PF3D7_0719000, Uncharacterized protein, Plasmodium falciparum

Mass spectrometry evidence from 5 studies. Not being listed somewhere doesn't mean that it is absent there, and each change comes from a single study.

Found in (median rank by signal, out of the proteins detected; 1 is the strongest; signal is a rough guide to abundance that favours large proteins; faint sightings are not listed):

  cultured cells	#1200 of 3800 (2 studies, 1000 to 1400)
  stage V gametocytes	#950 of 2300 (1 study)
  asexual blood stage (Plasmodium falciparum with Homo sapiens)	#1600 of 5900 (1 study)
  gametocytes	#1900 of 4300 (1 study)
  cultured cells (Plasmodium falciparum with Homo sapiens)	#1500 of 2600 (1 study)

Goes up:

  GID1 knockout vs wild type [Plasmodium falciparum parasites in cultured human red blood cells, whole cell lysate]: 1.5-fold (n=5)